## FUT6 (4-galactosyl-N-acetylglucosaminide 3-alpha-L-fucosyltransferase FUT6), Homo sapiens

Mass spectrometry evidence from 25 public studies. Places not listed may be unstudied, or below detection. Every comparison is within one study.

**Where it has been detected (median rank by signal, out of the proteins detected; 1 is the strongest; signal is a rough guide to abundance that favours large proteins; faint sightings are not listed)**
• seminal plasma — no. 400 of 780 (1 study)
• bronchoalveolar lavage fluid — no. 780 of 2000 (1 study)
• semen — no. 770 of 1800 (1 study)
• colon goblet cells — no. 1500 of 6800 (1 study)
• tear fluid — no. 1000 of 2400 (3 studies, 820 to 1800)
• colon organoids — no. 2100 of 7500 (1 study)
• transplanted colon organoids — no. 1800 of 4700 (1 study)
• intestine — no. 1400 of 2600 (1 study)
• uterine fluid — no. 1600 of 2400 (1 study)
• SU.86.86 cells — no. 2900 of 7900 (1 study)
• colon — no. 2300 of 4400 (1 study)
• esophagus — no. 2800 of 6000 (1 study)
• colorectal adenoma — no. 2900 of 6300 (2 studies, 2500 to 3300)
• jejunal enterocytes — no. 3000 of 6200 (1 study)
• skeletal muscle — no. 2900 of 5100 (1 study)
• colon mucosa — no. 3000 of 4900 (1 study)
• jejunal mucosa — no. 3400 of 6400 (1 study)
• colorectal tumor — no. 4000 of 8000 (2 studies, 2600 to 5400)
• patient-derived tumoroids — no. 4100 of 6600 (1 study)
• liver metastasis — no. 4600 of 7000 (1 study)

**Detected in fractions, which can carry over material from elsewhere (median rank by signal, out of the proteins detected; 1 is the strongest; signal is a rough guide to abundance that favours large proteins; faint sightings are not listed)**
• bronchial epithelial cells, apical secretome — no. 130 of 500 (1 study)
• nasal epithelial cells, mucus — no. 410 of 4000 (1 study)
• bronchial epithelial cells, mucus — no. 460 of 4000 (1 study)
• LS1034 cells, culture medium — no. 1100 of 5700 (1 study)

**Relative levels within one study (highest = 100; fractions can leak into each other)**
• SU.86.86 cells 100

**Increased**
• extracellular vesicles isolated from human amniotic fluid; term vs second trimester gestation: 10-fold (n=6)
• extracellular vesicles isolated from the interstitium of human colon tissue; colon tumour vs non-tumour mucosa: 2.6-fold (n=10)
• differentiated epithelial cells of human colon organoids grown in vitro vs stem cells of human colon organoids grown in vitro; differentiated cells vs stem cells: 1.6-fold (n=3)
• goblet cells of human colon organoids grown in vitro vs stem cells of human colon organoids grown in vitro; goblet cells vs stem cells: 1.6-fold (n=3)
• human jejunal enteroids derived from adult stem cells; basal-out suspension culture vs Matrigel culture, both in differentiation medium for 6 days: 6.9-fold (n=4)
• human jejunal enteroids derived from adult stem cells; apical-out suspension culture vs Matrigel culture, both in differentiation medium for 6 days: 7.2-fold (n=4)